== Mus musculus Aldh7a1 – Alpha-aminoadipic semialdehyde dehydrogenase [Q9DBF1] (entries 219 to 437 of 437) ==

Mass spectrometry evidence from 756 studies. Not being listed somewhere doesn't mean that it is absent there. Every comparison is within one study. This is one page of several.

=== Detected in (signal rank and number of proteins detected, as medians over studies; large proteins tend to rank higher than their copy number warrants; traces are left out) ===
  glomerular endothelial cells [no. 1700 of 4000 (1 study)]
  ear dermis [no. 1200 of 2000 (1 study)]
  ileum [no. 2100 of 6100 (1 study)]
  Th17 cells [no. 1800 of 4600 (2 studies, 1700 to 2000)]
  lymph node T cells [no. 2300 of 7000 (1 study)]
  pancreatic cancer cells [no. 2300 of 7100 (1 study)]
  NIH-3T3 cells [no. 1900 of 4900 (7 studies, 720 to 3200)]
  B16-F10 cells [no. 2400 of 7400 (1 study)]
  C2C12 cells [no. 2400 of 7200 (1 study)]
  lung tumor [no. 2000 of 5000 (2 studies, 1500 to 2500)]
  splenic red pulp macrophages [no. 2300 of 6400 (1 study)]
  B cells [no. 2500 of 7500 (1 study)]
  blood progenitor cells [no. 2600 of 8300 (1 study)]
  back skin [no. 1700 of 3600 (1 study)]
  paw skin [no. 2500 of 6900 (2 studies, 2200 to 2700)]
  skin [no. 1500 of 2700 (3 studies, 750 to 1800)]
  lung tumor-derived cells [no. 1300 of 1800 (1 study)]
  N9 microglia [no. 2400 of 6300 (1 study)]
  neocortex [no. 2200 of 5100 (1 study)]
  preMegE bone marrow progenitors [no. 2000 of 4200 (1 study)]
  bone marrow-derived macrophages [no. 2400 of 6200 (7 studies, 1000 to 3600)]
  muscle stem cells [no. 2400 of 5900 (2 studies, 1500 to 3200)]
  AML12 cells [no. 2000 of 4100 (3 studies, 950 to 2200)]
  granulosa cells [no. 1800 of 3200 (1 study)]
  bone marrow [no. 2800 of 7600 (2 studies, 2500 to 3100)]
  saliva [no. 1700 of 2700 (1 study)]
  intestinal epithelial cells [no. 2800 of 7300 (1 study)]
  liver-recruited macrophages [no. 2200 of 4600 (1 study)]
  primary neurons [no. 3100 of 9200 (1 study)]
  CLU177 cells [no. 2100 of 4100 (1 study)]
  T cells [no. 2700 of 6800 (2 studies, 2500 to 3000)]
  cytotoxic T cells [no. 2700 of 6600 (5 studies, 2400 to 3000)]
  lung neutrophils [no. 2100 of 3800 (1 study)]
  preCFU-E bone marrow progenitors [no. 2300 of 4400 (1 study)]
  preosteoclasts [no. 2600 of 5600 (1 study)]
  small intestine epithelium [no. 2400 of 4900 (1 study)]
  CD4+ T cells [no. 2900 of 7100 (7 studies, 2400 to 4200)]
  E0771 cells [no. 2800 of 6000 (1 study)]
  CD8+ T cells [no. 3100 of 6900 (8 studies, middle half 2500 to 3700)]
  colon epithelial cells [no. 3200 of 7300 (2 studies, 2900 to 3400)]
  fetal liver HSPCs [no. 2300 of 3800 (1 study)]
  activated splenocytes [no. 2700 of 5000 (1 study)]
  colon (Mus musculus with Citrobacter rodentium) [no. 2600 of 4700 (1 study)]
  spinal cord macrophages [no. 3500 of 8400 (1 study)]
  T-cell blasts [no. 2500 of 4100 (1 study)]
  small cell lung cancer cells [no. 2900 of 5700 (1 study)]
  Th2 cells [no. 3300 of 7200 (2 studies, 2700 to 3900)]
  primary myoblasts [no. 2900 of 5000 (2 studies, 2400 to 3300)]
  γδT17 cells [no. 3200 of 6100 (1 study)]
  IMG microglial cells [no. 3700 of 7700 (2 studies, 3400 to 4000)]
  MH22a cells [no. 3400 of 6300 (1 study)]
  pelvis [no. 3300 of 6100 (1 study)]
  Hoxb8-derived macrophages [no. 3100 of 5100 (2 studies, 2700 to 3600)]
  cultured hippocampal neurons [no. 3000 of 4400 (1 study)]
  bone marrow inflammatory monocytes [no. 3700 of 6700 (1 study)]
  forearm bone [no. 3900 of 6400 (1 study)]
  bEnd.3 cells [no. 3700 of 5600 (1 study)]
  activated B cells [no. 4600 of 7800 (2 studies, 4500 to 4700)]
  femur [no. 4100 of 6200 (1 study)]
  immortalized bone marrow-derived macrophages [no. 4400 of 6300 (1 study)]

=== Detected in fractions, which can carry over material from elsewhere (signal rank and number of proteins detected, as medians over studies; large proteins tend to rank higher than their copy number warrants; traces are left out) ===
  liver, cytoplasm [no. 100 of 6600 (1 study)]
  liver, mitochondria [no. 61 of 1600 (9 studies, middle half 60 to 140)]
  primary hepatocytes, culture medium [no. 100 of 2900 (1 study)]
  primary hepatocytes, insoluble fraction [no. 97 of 2200 (1 study)]
  liver, membranes [no. 130 of 3500 (1 study)]
  liver, post-nuclear supernatant [no. 150 of 3800 (1 study)]
  liver, extracellular vesicles [no. 97 of 1400 (1 study)]
  hepatocytes, culture medium [no. 100 of 1400 (1 study)]
  kidney, mitochondria [no. 100 of 1100 (2 studies, 99 to 110)]
  kidney tubular epithelial cells, mitochondria [no. 130 of 1400 (1 study)]
  hippocampus, cytosol [no. 320 of 7800 (1 study)]
  kidney, extracted fraction [no. 260 of 2300 (1 study)]
  cerebral cortex, cytosol [no. 490 of 8200 (1 study)]
  cortical neurons, membranes [no. 250 of 1900 (1 study)]
  liver, nuclear extract [no. 470 of 6500 (1 study)]
  cerebral cortex, synaptosomes [no. 500 of 6400 (2 studies, 490 to 510)]
  brain and spinal cord, myelin [no. 420 of 4400 (1 study)]
  embryonic fibroblasts, cytoplasm [no. 310 of 2000 (1 study)]
  brain, synaptic vesicles [no. 400 of 3100 (1 study)]
  brain, mitochondria [no. 360 of 2400 (3 studies, 290 to 420)]
  kidney, nuclear extract [no. 630 of 7200 (1 study)]
  cerebral cortex, synaptoneurosomes [no. 550 of 5500 (2 studies, 420 to 670)]
  heart, mitochondria [no. 450 of 3000 (1 study)]
  synaptosomes [no. 410 of 2300 (2 studies, 400 to 410)]
  brain microvessels, microvascular fragments [no. 820 of 9100 (1 study)]
  skeletal muscle, cytosol [no. 340 of 1500 (1 study)]
  hippocampus, synaptosomes [no. 640 of 4900 (4 studies, 520 to 1300)]
  retina photoreceptor segments, photoreceptor segments [no. 520 of 3000 (1 study)]
  retina outer nuclear layer, outer nuclear layer [no. 540 of 3200 (1 study)]
  hippocampus, FACS-sorted mossy fiber synaptosomes [no. 480 of 2400 (1 study)]
  pancreas, soluble fraction [no. 620 of 4000 (1 study)]
  astrocytes, culture medium [no. 580 of 3400 (1 study)]
  heart left ventricle, soluble fraction [no. 620 of 3800 (1 study)]
  brain, membranes [no. 690 of 3900 (3 studies, 180 to 860)]
  embryonic stem cells, cytosol [no. 690 of 3300 (1 study)]
  mesothelial cells, membranes [no. 940 of 6000 (1 study)]
  reprogrammed hepatocytes, culture medium [no. 500 of 1700 (1 study)]
  brain, synaptoneurosomes [no. 800 of 4300 (1 study)]
  liver, nucleus [no. 670 of 2800 (1 study)]
  striatum synaptosomes, synaptosomes [no. 660 of 2500 (1 study)]
  hepatic stellate cells, membranes [no. 820 of 3900 (1 study)]
  embryonic fibroblasts, membranes [no. 810 of 3700 (1 study)]
  gonadal white adipocytes, culture medium [no. 1100 of 6900 (1 study)]
  striatum, synaptosomes [no. 1200 of 7800 (1 study)]
  gastrocnemius muscle, soluble fraction [no. 910 of 4300 (1 study)]
  mesothelial cells, cytosol [no. 910 of 4200 (1 study)]
  striatum, synaptic membranes [no. 780 of 3000 (1 study)]
  lung, extracellular vesicles [no. 760 of 2600 (1 study)]
  hippocampus, P2 membrane fraction [no. 800 of 2900 (1 study)]
  cortical cultures, culture medium (Mus musculus with Human alphaherpesvirus 1) [no. 760 of 2600 (1 study)]
  primary myoblasts, cytoplasm [no. 940 of 3800 (1 study)]
  frontal cortex, synaptosomes [no. 840 of 2800 (1 study)]
  spinal cord, insoluble fraction [no. 980 of 3800 (1 study)]
  cerebellum, synaptic membranes [no. 890 of 3000 (1 study)]
  hepatic stellate cells, cytosol [no. 920 of 3100 (1 study)]
  cancer-associated fibroblasts, culture medium [no. 1000 of 3400 (1 study)]
  stem cells, chromatin [no. 1100 of 4300 (1 study)]
  brain endothelial cells, extracellular vesicles [no. 1400 of 4900 (1 study)]
  lung, nuclear extract [no. 2000 of 7400 (1 study)]
  bone marrow, cytoplasm [no. 2100 of 8000 (1 study)]
  bone marrow, membranes [no. 2600 of 8900 (1 study)]

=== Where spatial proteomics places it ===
  mitochondrion [cortical neurons, E14TG2a cells]

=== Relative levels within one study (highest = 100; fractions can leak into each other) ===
  liver mitochondria 100, kidney mitochondria 45, heart mitochondria 1, brown adipose tissue mitochondria 1
  liver 100, kidney 69, cerebellum 39, telencephalon 39, down to heart 29
  liver 100, kidney 56, brain 20
  kidney 100, lung 6, thymus 3, spleen 1
  4-cell embryo 100, late 2-cell embryo 92, 8-cell embryo 86, morula 86, down to blastocyst 38
  microglia 100, cultured microglia 78, BV-2 cells 44
  liver 100, kidney 52, brain 38
  kidney 100, liver 91, stomach 19, gonadal adipose tissue 18, down to bone marrow 3
  sciatic nerve 100, dorsal spinal cord 92, dorsal root ganglion 61, paw skin 22
  fractions of neural stem cells: cytosol 100, whole 58, nucleus 17
  fractions of 4T1 cells: motile vesicles 100, 2800 g pellet 64, blebbisomes 59, large extracellular vesicles 51, down to small extracellular vesicles 22

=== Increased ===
  trametinib plus nintedanib (3 days) vs untreated — secreted proteins in concentrated culture supernatant of mouse 9091 pancreatic cancer cells — 2.2× (n=3)
  trametinib plus nintedanib (7 days) vs untreated — secreted proteins in concentrated culture supernatant of mouse 9091 pancreatic cancer cells — 2.5× (n=3)
  Eif4a1 knockout vs wild type — splenic B cells from Cd23-cre mice activated for 24 h on CD40L-expressing feeder cells with IL-4 — 2.4× (n=3)
  LPS and IL-4 (24 h) vs naive — CD19+ B cells sorted from lymph nodes of adult C57BL/6 mice — 1.6× (n=3)
  anti-IgM (40 h) vs naive — B cells purified from lymph nodes of adult C57BL/6 mice — 1.7× (n=3)
  anti-IgM + anti-CD40 (40 h) vs naive — B cells purified from lymph nodes of adult C57BL/6 mice — 2.4× (n=3)
  anti-IgM + anti-CD40 + IL-4 (40 h) vs naive — B cells purified from lymph nodes of adult C57BL/6 mice — 2.6× (n=3)
  anti-IgM + IL-4 (40 h) vs naive — B cells purified from lymph nodes of adult C57BL/6 mice — 2.6× (n=3)
  4 weeks vs 1 week of age — brain of C57BL/6J mice — 2.1× (n=9)
  sorafenib vs DMSO — C2C12 mouse myotubes — 1.7× (n=3)
  SGC-0946 vs DMSO — mouse CD8 T cells activated and expanded in culture for 8 days — 1.7× (n=4)
  Beng50 vs untreated, wild-type cells — cultured mouse cells with wild-type ZNG1 — 1.7× (n=4)
  Nrf2 knockout vs wild type — hippocampus of mice — 1.8× (n=6)
  4 weeks vs 1 week of age — kidney of C57BL/6J mice — 3.1× (n=10)
  4 weeks vs 1 week of age — liver of C57BL/6J mice — 2.1× (n=10)
  Ndufs4 knockout vs non-targeting control — allograft tumors of mouse melanoma cells grown in C57BL/6 mice — 2.5× (n=4)
  postnatal day 5 vs day 2 — oocytes isolated from mouse ovaries — 3.2× (n=6)
  postnatal day 10 vs day 5 — oocytes isolated from mouse ovaries — 1.7× (n=6)
  postnatal day 15 vs day 10 — oocytes isolated from mouse ovaries — 2.3× (n=6)
  beta-cell Vps41 knockout vs floxed control — pancreatic islets of female mice — 1.6× (n=3)
  round spermatids vs late diplotene spermatocytes — sorted male germ cells from mouse testis — 2.1× (n=3)

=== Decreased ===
  blastocyst vs full-grown oocyte — blastocysts from C57BL/6J female x PWK/PhJ male mice, cultured in vitro from 8-cell embryos vs full-grown oocytes of C57BL/6J female mice — 4.5× (n=2)
  mTOR inhibitor (5 days) vs normal E4.5 — single pre-implantation mouse embryos — 1.6× (n=4)
  Compound 27 Elovl1 inhibitor (7 days) vs vehicle — membrane fraction of bone marrow cells from INR leukemic mice co-cultured with bone marrow endothelial cells — 1.7× (n=3)
  CD3/CD28 activation for 48 h vs non-stimulated, empty vector — primary CD4+ T cells from mice transduced with an empty vector — 1.5× (n=4)
  Ant2 knockout vs wild type — CD8 T cells from spleen of mice — quantified only in Wild type (n=5)
  neonatal vs normal-hearing adult — cochleae of male BALB/c mice vs cochleae of adult male BALB/c mice — 2.9× (n=3)
  wild-type C. rodentium-attached cells (6 dpi) vs uninfected — EpCAM+ colonic epithelial cells sorted from distal colon of C57BL/6 mice — 1.8× (n=3)
  CRM12 C. rodentium-attached cells (6 dpi) vs uninfected — EpCAM+ colonic epithelial cells sorted from distal colon of C57BL/6 mice — 1.5× (n=3)
  day 3 vs day 0 of reprogramming, wild-type — mouse embryonic fibroblasts and early iPSC colonies during reprogramming with Yamanaka factors — 1.7× (n=3)
  Clpp knockout plus Lonp1 knockdown vs control — immortalized mouse embryonic fibroblasts — 1.6× (n=3)
  8 weeks high-fat diet vs 8 weeks regular chow — epididymal visceral white adipose tissue of mice — 2.2× (n=5)
  4 weeks high-fat diet then 4 weeks chow vs 8 weeks regular chow — epididymal visceral white adipose tissue of mice — 2× (n=5)
  RDEB vs wild type, 10 weeks old — forepaws of mice — 2.4× (n=3)
  cardiac-specific Cox10 knockout vs wild type — heart of young mice — 1.5× (n=5)
  Mterf4 knockout vs control — Percoll-purified mitochondria from hearts of mice — 1.5× (n=4)
  Lrpprc knockout vs control at 7 weeks of age — Percoll-purified mitochondria from hearts of mice — 1.5× (n=4)
  wild-type Citrobacter rodentium infection vs uninfected — intestinal epithelial cells isolated from the colon of mice — 2× (n=2)
  differentiated enterocyte-like state (Wnt inhibition with IWP-2) vs crypt-like state (Wnt stimulation with CHIR99021) — mini-gut organoids grown from mouse Lgr5+ intestinal stem cells in Matrigel — 2× (n=3)
  differentiated (Wnt inhibition, IWP-2) vs crypt-like (Wnt stimulation, CHIR99021) — mini-gut organoids grown in Matrigel from mouse Lgr5+ intestinal stem cells — 2× (n=3)
  unilateral ureteral obstruction vs sham operation — kidney of adult mice — 5.8× (n=5)
  liver-specific Uox knockout vs control — kidney of mice with hepatocyte-specific Uox deletion and control mice — 1.7× (n=6)
  DEN-induced tumor vs nontumor tissue of DEN-treated mice — mitochondria isolated from liver of adult C3H/HeJ mice — 1.8× (n=9)
  Apc/Smad4 intestinal cancer cachexia vs wild-type littermates, females — liver of C57BL/6N-background mice — 1.5× (n=2)
  Apc/Smad4 intestinal cancer cachexia vs wild-type littermates, males — liver of C57BL/6N-background mice — 1.7× (n=2)
  CCl4 vs olive oil control — liver of male C57BL/6 mice — 1.5× (n=3)
  MYC-driven hepatocellular carcinoma (MYC on) vs normal liver (MYC off) — liver of LAP-tTA/tetO-MYC mice — 4.7× (n=9)
  advanced NASH (fibrotic) vs normal — liver of mice — 1.8× (n=8)
  liver-specific Lonp1 knockout vs wild type — liver of mice — 1.6× (n=3)
  IgE and IL-4 vs untreated — cultured primary mouse mast cells — 1.9× (n=4)
  4F mini-oocytes (day 21) vs in vivo fully grown oocytes — oocyte-like cells (mini-oocytes) induced in culture from mouse embryonic stem cells vs fully grown oocytes collected from ovaries of mice — 2.5× (n=3)
  8F mini-oocytes (day 21) vs in vivo fully grown oocytes — oocyte-like cells (mini-oocytes) induced in culture from mouse embryonic stem cells vs fully grown oocytes collected from ovaries of mice — 2.7× (n=3)
  RANKL vs no RANKL, both with M-CSF and arginine — preosteoclasts derived from mouse bone marrow cells cultured with M-CSF — 1.6× (n=4)
  24 h 2D culture of primary hepatocytes vs whole liver — primary hepatocytes isolated from liver of adult male C57BL/6NTac mice and 2D-cultured vs liver of adult male C57BL/6NTac mice — 5× (n=8)
  Pkp2 conditional knockout vs control — right ventricle of mice — 1.4× (n=5)
  fluvastatin pre-treatment vs none, both LPS + IL-4 in normal medium — splenic B cells from adult C57BL/6J mice — 1.6× (n=4)
  high-fat diet vs control diet — visceral white adipose tissue of adult male C57BL/6 mice — 1.7× (n=6)
  high-fat diet in low responders vs control diet — visceral white adipose tissue of adult male C57BL/6 mice — 1.7× (n=6)

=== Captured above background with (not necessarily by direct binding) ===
  VCAM1 co-IP vs control IgG co-IP — anti-VCAM1 and control IgG co-immunoprecipitations from hippocampal synaptosomes of mice — quantified only in VCAM1 IP (n=4)

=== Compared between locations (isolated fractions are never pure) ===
  MoVes vs small EVs — extracellular vesicles from mouse 4T1 breast cancer cells — 5.1× higher (n=3)
  MoVes vs large EVs — extracellular vesicles from mouse 4T1 breast cancer cells — 1.6× higher (n=3)
  brain capillary fraction vs whole brain lysate — Mus musculus — 1.6× lower (n=4)
  cerebellum vs hippocampus, males — Mus musculus synaptic membranes — 2.8× higher (n=4)
  GFP-positive interneurons vs GFP-negative cells, both from sham mice — Mus musculus — 2.6× lower (n=6)
  GFP-positive interneurons vs GFP-negative cells, both sham — Mus musculus — 3.3× lower (n=6)
  cTECs vs mTECs — Mus musculus — 1.4× higher (n=3)
  dorsal spinal cord vs dorsal root ganglia — Mus musculus — 1.5× higher (n=6)
  kidney vs liver — Mus musculus mitochondria — 2.1× lower (n=5)
  kidney vs brain — Mus musculus — 2.7× higher (n=2)
  kidney vs brain — Mus musculus — 1.4× higher (n=2)
  abscess vs cortex, 4 days post infection — Mus musculus — 4.1× lower (n=3)
  liver vs heart — Mus musculus mitochondria — 170× higher (n=5)
  liver vs kidney — Mus musculus — 1.5× higher (n=4)
  liver vs brain — Mus musculus — 4.9× higher (n=2)
  liver vs brain — Mus musculus — 2.6× higher (n=2)
  lung vs kidney — Mus musculus — 20× lower (n=3)
  lung vs liver — Mus musculus membranes — 160× lower (n=3)
  lung vs liver, ZT7 — Mus musculus nuclear extract — 2.1× lower (n=3)
  lung vs liver, ZT10 — Mus musculus nuclear extract — 21× lower (n=3)
  mesangial cells vs endothelial cells — Mus musculus — 1.9× higher (n=5)
  nucleus vs whole cell input — mouse neural stem cells — 3.4× lower (n=4)
  nucleus vs cytosol — mouse neural stem cells — 5.9× lower (n=4)
  podocytes vs endothelial cells — Mus musculus — 1.9× higher (n=5)
  exosomes vs parental cell lysate — Mus musculus T-cell blasts — 6.4× higher (n=3)
  thymus vs spleen — Mus musculus — 6× higher (n=3)

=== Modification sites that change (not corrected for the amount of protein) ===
  S84 phosphorylation (Q9DBF1): long-acting glucagon analogue vs vehicle, chow diet — liver of mice — 2.4× higher (n=4)